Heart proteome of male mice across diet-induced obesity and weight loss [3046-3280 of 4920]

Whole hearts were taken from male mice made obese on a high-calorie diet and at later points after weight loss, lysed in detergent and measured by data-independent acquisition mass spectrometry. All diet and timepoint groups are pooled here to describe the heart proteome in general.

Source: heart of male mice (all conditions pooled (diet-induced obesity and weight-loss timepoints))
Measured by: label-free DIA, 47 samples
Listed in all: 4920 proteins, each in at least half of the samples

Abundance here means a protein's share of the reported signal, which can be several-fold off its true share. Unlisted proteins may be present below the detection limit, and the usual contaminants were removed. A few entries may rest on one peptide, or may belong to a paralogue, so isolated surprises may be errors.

Coro7 (Coronin-7): 8.7 ppm; Txnrd3 (Thioredoxin reductase 3): 8.7 ppm; Nubp2 (Cytosolic Fe-S cluster assembly factor NUBP2): 8.7 ppm; Sf3b1 (Splicing factor 3B subunit 1): 8.7 ppm; Hpcal1 (Hippocalcin-like protein 1): 8.7 ppm; Homer2 (Homer protein homolog 2): 8.7 ppm; Acaca (Acetyl-CoA carboxylase 1): 8.7 ppm; Hacd3 (Very-long-chain (3R)-3-hydroxyacyl-CoA dehydratase 3): 8.7 ppm; Plaat3 (Phospholipase A and acyltransferase 3): 8.6 ppm; Ppp6r3 (Serine/threonine-protein phosphatase 6 regulatory subunit 3): 8.6 ppm; Srrm1 (Serine/arginine repetitive matrix protein 1): 8.6 ppm; Ptrhd1 (Putative peptidyl-tRNA hydrolase PTRHD1): 8.6 ppm; Mrm2 (rRNA methyltransferase 2, mitochondrial): 8.6 ppm; Tmem141 (Transmembrane protein 141): 8.6 ppm; Rcc2 (Protein RCC2): 8.6 ppm; Ap3b1 (AP-3 complex subunit beta-1): 8.6 ppm; H6pd (GDH/6PGL endoplasmic bifunctional protein): 8.6 ppm; Snapin (SNARE-associated protein Snapin): 8.6 ppm; Mrpl33 (Large ribosomal subunit protein bL33m): 8.6 ppm; Galnt11 (Polypeptide N-acetylgalactosaminyltransferase 11): 8.6 ppm; Asl (Argininosuccinate lyase): 8.6 ppm; Seh1l (Nucleoporin SEH1): 8.6 ppm; Derl2/Derl3 (Derlin-2): 8.6 ppm; Rab22a (Ras-related protein Rab-22A): 8.6 ppm; Golga4 (Golgin subfamily A member 4): 8.6 ppm; Wdr5 (WD repeat-containing protein 5): 8.6 ppm; Foxred1 (FAD-dependent oxidoreductase domain-containing protein 1): 8.6 ppm.
Apbb1 (Amyloid beta precursor protein binding family B member 1): 8.6 ppm; Sf3a2 (Splicing factor 3A subunit 2): 8.5 ppm; Rbfox2/Rbfox1 (RNA binding protein fox-1 homolog 2): 8.5 ppm; Clec3b (Tetranectin): 8.5 ppm; Bola2 (BolA-like protein 2): 8.5 ppm; Nup54 (Nuclear pore complex protein Nup54): 8.5 ppm; Lmf2 (Lipase maturation factor 2): 8.5 ppm; Slc35f6 (Solute carrier family 35 member F6): 8.5 ppm; Scgb1a1 (Uteroglobin): 8.5 ppm; Ncstn (Nicastrin): 8.5 ppm; Pithd1 (PITH domain-containing protein 1): 8.5 ppm; Saraf (Store-operated calcium entry-associated regulatory factor): 8.5 ppm; Trappc6b (Trafficking protein particle complex subunit 6B): 8.5 ppm; Ube2o ((E3-independent) E2 ubiquitin-conjugating enzyme UBE2O): 8.5 ppm; Fdps (Farnesyl pyrophosphate synthase): 8.5 ppm; Nucks1 (Nuclear ubiquitous casein and cyclin-dependent kinase substrate 1): 8.4 ppm; Pm20d1 (N-fatty-acyl-amino acid synthase/hydrolase PM20D1): 8.4 ppm; H2-K1 (H-2 class I histocompatibility antigen, K-B alpha chain): 8.4 ppm; Trappc2 (Trafficking protein particle complex subunit 2): 8.4 ppm; Srpra (Signal recognition particle receptor subunit alpha): 8.4 ppm; Npc2 (NPC intracellular cholesterol transporter 2): 8.4 ppm; Thy1 (Thy-1 membrane glycoprotein): 8.4 ppm; Tcea1 (Transcription elongation factor A protein 1): 8.4 ppm; CIMAP1C (Protein CIMAP1C): 8.4 ppm; Jam2 (Junctional adhesion molecule B): 8.4 ppm; Spcs1 (Signal peptidase complex subunit 1): 8.4 ppm; Atl3 (Atlastin-3): 8.4 ppm.
Ppih (Peptidyl-prolyl cis-trans isomerase H): 8.4 ppm; Stat5b (Signal transducer and activator of transcription 5B): 8.3 ppm; P01636 (Ig kappa chain V-V region MOPC 149): 8.3 ppm; Limd1 (LIM domain-containing protein 1): 8.3 ppm; Trmt10c (tRNA methyltransferase 10 homolog C): 8.3 ppm; Adcy6 (Adenylate cyclase type 6): 8.3 ppm; Serping1 (Plasma protease C1 inhibitor): 8.3 ppm; Rsl1d1 (Ribosomal L1 domain-containing protein 1): 8.3 ppm; Sod3 (Extracellular superoxide dismutase [Cu-Zn]): 8.3 ppm; Fbxo30 (F-box only protein 30): 8.3 ppm; Skt (Sickle tail protein): 8.3 ppm; Mup18/Mup6/Mup11/… (Major urinary protein 18): 8.3 ppm; Glyr1 (Cytokine-like nuclear factor N-PAC): 8.3 ppm; Vac14 (Protein VAC14 homolog): 8.3 ppm; Kif1c (Kinesin-like protein KIF1C): 8.2 ppm; Babam2 (BRISC and BRCA1-A complex member 2): 8.2 ppm; Git1 (ARF GTPase-activating protein GIT1): 8.2 ppm; Pigs (GPI-anchor transamidase component PIGS): 8.2 ppm; Cd82 (CD82 antigen): 8.2 ppm; Rabif (Guanine nucleotide exchange factor MSS4): 8.2 ppm; Sumo2 (Small ubiquitin-related modifier 2): 8.2 ppm; Arfgef2 (Brefeldin A-inhibited guanine nucleotide-exchange protein 2): 8.2 ppm; Cdc23 (Cell division cycle protein 23 homolog): 8.2 ppm; Ogfr (Opioid growth factor receptor): 8.1 ppm; Psmf1 (Proteasome inhibitor PI31 subunit): 8.1 ppm; Selenoo (Protein adenylyltransferase SelO, mitochondrial): 8.1 ppm; Icam1 (Intercellular adhesion molecule 1): 8.1 ppm.
Aars2 (Alanine--tRNA ligase, mitochondrial): 8.1 ppm; Gns (N-acetylglucosamine-6-sulfatase): 8.1 ppm; Ntmt1 (N-terminal Xaa-Pro-Lys N-methyltransferase 1): 8.1 ppm; Cdc37l1 (Hsp90 co-chaperone Cdc37-like 1): 8.1 ppm; P01723 (Ig lambda-1 chain V region): 8.1 ppm; Atp13a1 (Endoplasmic reticulum transmembrane helix translocase): 8.1 ppm; Atxn2l (Ataxin-2-like protein): 8.1 ppm; Them6 (Protein THEM6): 8.1 ppm; Qsox1 (Sulfhydryl oxidase 1): 8.1 ppm; Dpp9 (Dipeptidyl peptidase 9): 8 ppm; Abcg2 (Broad substrate specificity ATP-binding cassette transporter ABCG2): 8 ppm; Rab8b (Ras-related protein Rab-8B): 8 ppm; Clns1a (Methylosome subunit pICln): 8 ppm; Otud6b (Deubiquitinase OTUD6B): 8 ppm; Pspc1 (Paraspeckle component 1): 8 ppm; Tjp2 (Tight junction protein 2): 8 ppm; Setd3 (Actin-histidine N-methyltransferase): 8 ppm; Smc3 (Structural maintenance of chromosomes protein 3): 8 ppm; Plbd2 (Putative phospholipase B-like 2): 8 ppm; Ythdf3 (YTH domain-containing family protein 3): 8 ppm; Dnajc16 (DnaJ homolog subfamily C member 16): 8 ppm; Pafah1b3 (Platelet-activating factor acetylhydrolase IB subunit alpha1): 8 ppm; Pcnp (PEST proteolytic signal-containing nuclear protein): 8 ppm; Pds5a (Sister chromatid cohesion protein PDS5 homolog A): 8 ppm; Prkca (Protein kinase C alpha type): 8 ppm; Obsl1 (Obscurin-like protein 1): 8 ppm; Sun1 (SUN domain-containing protein 1): 8 ppm.
Slc2a1 (Solute carrier family 2, facilitated glucose transporter member 1): 8 ppm; Metap1 (Methionine aminopeptidase 1): 8 ppm; Serpina3n (Serine protease inhibitor A3N): 8 ppm; Mogs (Mannosyl-oligosaccharide glucosidase): 7.9 ppm; Fam120c (Constitutive coactivator of PPAR-gamma-like protein 2): 7.9 ppm; Tsc22d1 (TSC22 domain family protein 1): 7.9 ppm; F12 (Coagulation factor XII): 7.9 ppm; Q91V76 (Ester hydrolase C11orf54 homolog): 7.9 ppm; Pip4k2b (Phosphatidylinositol 5-phosphate 4-kinase type-2 beta): 7.9 ppm; Mto1 (5-taurinomethyluridine-[tRNA] synthase subunit MTO1, mitochondrial): 7.9 ppm; Ppp6r1 (Serine/threonine-protein phosphatase 6 regulatory subunit 1): 7.9 ppm; Lxn (Latexin): 7.9 ppm; Eea1 (Early endosome antigen 1): 7.9 ppm; Trim63 (E3 ubiquitin-protein ligase TRIM63): 7.9 ppm; Tor1aip2 (Torsin-1A-interacting protein 2): 7.9 ppm; Bzw1 (eIF5-mimic protein 2): 7.9 ppm; Slc40a1 (Ferroportin): 7.9 ppm; Gipc1 (PDZ domain-containing protein GIPC1): 7.9 ppm; Pelo (Protein pelota homolog): 7.9 ppm; Mrpl30 (Large ribosomal subunit protein uL30m): 7.9 ppm; Tial1 (Nucleolysin TIAR): 7.9 ppm; Gtf2i (General transcription factor II-I): 7.8 ppm; Igfbp7 (Insulin-like growth factor-binding protein 7): 7.8 ppm; Cdk5rap2 (CDK5 regulatory subunit-associated protein 2): 7.8 ppm; Sephs2 (Selenide, water dikinase 2): 7.8 ppm; Wars2 (Tryptophan--tRNA ligase, mitochondrial): 7.8 ppm; Cox8b (Cytochrome c oxidase subunit 8B, mitochondrial): 7.8 ppm.
Lpin1 (Phosphatidate phosphatase LPIN1): 7.8 ppm; Sel1l (Protein sel-1 homolog 1): 7.8 ppm; Mical1 ([F-actin]-monooxygenase MICAL1): 7.8 ppm; Arih2 (E3 ubiquitin-protein ligase ARIH2): 7.7 ppm; Ufl1 (E3 UFM1-protein ligase 1): 7.7 ppm; Enpp4 (Bis(5'-adenosyl)-triphosphatase enpp4): 7.7 ppm; Ppic (Peptidyl-prolyl cis-trans isomerase C): 7.7 ppm; Fyttd1 (UAP56-interacting factor): 7.7 ppm; Anapc2 (Anaphase-promoting complex subunit 2): 7.7 ppm; Crbn (Protein cereblon): 7.7 ppm; Magt1 (Dolichyl-diphosphooligosaccharide--protein glycosyltransferase subunit MAGT1): 7.7 ppm; Ipo4 (Importin-4): 7.7 ppm; Srm (Spermidine synthase): 7.7 ppm; Ap3s2 (AP-3 complex subunit sigma-2): 7.7 ppm; Siglec1 (Sialoadhesin): 7.7 ppm; Eif4ebp1 (Eukaryotic translation initiation factor 4E-binding protein 1): 7.7 ppm; Fmnl3 (Formin-like protein 3): 7.7 ppm; Hgs (Hepatocyte growth factor-regulated tyrosine kinase substrate): 7.7 ppm; Mkrn2 (E3 ubiquitin-protein ligase makorin-2): 7.7 ppm; Nup62 (Nuclear pore glycoprotein p62): 7.6 ppm; Crmp1 (Dihydropyrimidinase-related protein 1): 7.6 ppm; Pdxdc1 (Pyridoxal-dependent decarboxylase domain-containing protein 1): 7.6 ppm; Cuedc2 (CUE domain-containing protein 2): 7.6 ppm; Dcaf7 (DDB1- and CUL4-associated factor 7): 7.6 ppm; Top2a (DNA topoisomerase 2-alpha): 7.6 ppm; Mpp1 (55 kDa erythrocyte membrane protein): 7.6 ppm; Ctps1 (CTP synthase 1): 7.6 ppm.
Rab9a (Ras-related protein Rab-9A): 7.6 ppm; Aox1 (Aldehyde oxidase 1): 7.6 ppm; Gmppa (Mannose-1-phosphate guanylyltransferase regulatory subunit alpha): 7.6 ppm; Map1b (Microtubule-associated protein 1B): 7.6 ppm; Usp28 (Ubiquitin carboxyl-terminal hydrolase 28): 7.6 ppm; Acot11 (Acyl-coenzyme A thioesterase 11): 7.6 ppm; Btd (Biotinidase): 7.6 ppm; Gpx7 (Glutathione peroxidase 7): 7.6 ppm; Snx27 (Sorting nexin-27): 7.6 ppm; Supt4h1a/Supt4h1b (Transcription elongation factor SPT4-A): 7.5 ppm; Epb42 (Protein 4.2): 7.5 ppm; Tbc1d9b (TBC1 domain family member 9B): 7.5 ppm; P01843 (Ig lambda-1 chain C region): 7.5 ppm; Cox19 (Cytochrome c oxidase assembly protein COX19): 7.5 ppm; Hycc1 (Hyccin): 7.5 ppm; Cmas (N-acylneuraminate cytidylyltransferase): 7.5 ppm; Mapk12 (Mitogen-activated protein kinase 12): 7.5 ppm; Urm1 (Ubiquitin-related modifier 1): 7.5 ppm; Map7 (Ensconsin): 7.5 ppm; Stau1 (Double-stranded RNA-binding protein Staufen homolog 1): 7.5 ppm; Ppp1r14a (Protein phosphatase 1 regulatory subunit 14A): 7.5 ppm; Sec16a (Protein transport protein Sec16A): 7.4 ppm; Ptbp2 (Polypyrimidine tract-binding protein 2): 7.4 ppm; Sf3b4 (Splicing factor 3B subunit 4): 7.4 ppm; Lhpp (Phospholysine phosphohistidine inorganic pyrophosphate phosphatase): 7.4 ppm; Sec63 (Translocation protein SEC63 homolog): 7.4 ppm; Acox3 (Peroxisomal acyl-coenzyme A oxidase 3): 7.4 ppm.
Lgals9 (Galectin-9): 7.4 ppm; Enpep (Glutamyl aminopeptidase): 7.4 ppm; Ubtf (Nucleolar transcription factor 1): 7.4 ppm; Otulin (Ubiquitin thioesterase otulin): 7.4 ppm; Snrnp40 (U5 small nuclear ribonucleoprotein 40 kDa protein): 7.4 ppm; Ggt5 (Glutathione hydrolase 5 proenzyme): 7.4 ppm; Acot8 (Acyl-coenzyme A thioesterase 8): 7.4 ppm; Plekhf1 (Pleckstrin homology domain-containing family F member 1): 7.4 ppm; Arid1b (AT-rich interactive domain-containing protein 1B): 7.4 ppm; Jph1 (Junctophilin-1): 7.3 ppm; Scyl2 (SCY1-like protein 2): 7.3 ppm; Luc7l3 (Luc7-like protein 3): 7.3 ppm; Gpld1 (Phosphatidylinositol-glycan-specific phospholipase D): 7.3 ppm; Hif1an (Hypoxia-inducible factor 1-alpha inhibitor): 7.3 ppm; Nop56 (Nucleolar protein 56): 7.3 ppm; Fam185a (Protein FAM185A): 7.3 ppm; Kdelr1 (ER lumen protein-retaining receptor 1): 7.3 ppm; Ube4a (Ubiquitin conjugation factor E4 A): 7.3 ppm; Ago1 (Protein argonaute-1): 7.3 ppm; Trmt5 (tRNA (guanine(37)-N(1))-methyltransferase): 7.3 ppm; Uap1 (UDP-N-acetylhexosamine pyrophosphorylase): 7.3 ppm; Golph3 (Golgi phosphoprotein 3): 7.3 ppm; Csnk1d (Casein kinase I isoform delta): 7.3 ppm; Ccdc22 (Coiled-coil domain-containing protein 22): 7.3 ppm; Ptgs1 (Prostaglandin G/H synthase 1): 7.2 ppm; Eno2 (Gamma-enolase): 7.2 ppm; Araf (Serine/threonine-protein kinase A-Raf): 7.2 ppm.
Cstf2 (Cleavage stimulation factor subunit 2): 7.2 ppm; Q8C3W1 (Uncharacterized protein C1orf198 homolog): 7.2 ppm; Map1lc3a (Microtubule-associated protein 1 light chain 3 alpha): 7.2 ppm; Stx4 (Syntaxin-4): 7.2 ppm; Rbm8a (RNA-binding protein 8A): 7.2 ppm; Gpaa1 (GPI-anchor transamidase component GPAA1): 7.2 ppm; Hemk2 (Methyltransferase HEMK2): 7.2 ppm; Chmp6 (Charged multivesicular body protein 6): 7.2 ppm; Degs1 (Sphingolipid delta(4)-desaturase DES1): 7.2 ppm; Aspscr1 (Tether containing UBX domain for GLUT4): 7.2 ppm; Phkg1 (Phosphorylase b kinase gamma catalytic chain, skeletal muscle/heart isoform): 7.2 ppm; Csk (Tyrosine-protein kinase CSK): 7.2 ppm; Xpo7 (Exportin-7): 7.2 ppm; Pbxip1 (Pre-B-cell leukemia transcription factor-interacting protein 1): 7.2 ppm; Gfod1 (Glucose-fructose oxidoreductase domain-containing protein 1): 7.2 ppm; Dennd10 (DENN domain-containing protein 10): 7.2 ppm; Tsnax (Translin-associated protein X): 7.2 ppm; Gpat3 (Glycerol-3-phosphate acyltransferase 3): 7.1 ppm; Fbln1 (Fibulin-1): 7.1 ppm.